7-dehydrocholesterol reductase (DHCR7), Bos taurus [Q5E9J5]

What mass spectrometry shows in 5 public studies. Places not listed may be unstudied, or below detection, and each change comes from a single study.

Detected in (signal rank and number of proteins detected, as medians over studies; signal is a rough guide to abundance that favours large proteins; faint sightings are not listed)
• cumulus cells — rank 690 of 2100 (1 study)
• corpus luteum — rank 700 of 1700 (1 study)
• myoblasts — rank 1300 of 4800 (1 study)
• granulosa cells — rank 1600 of 4100 (1 study)
• blastocyst — rank 1200 of 2300 (1 study)

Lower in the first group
• estrous cycle day >18 vs day 13-17 (regression), in corpus luteum of German Fleckvieh dairy cows: 3.1× (n=8)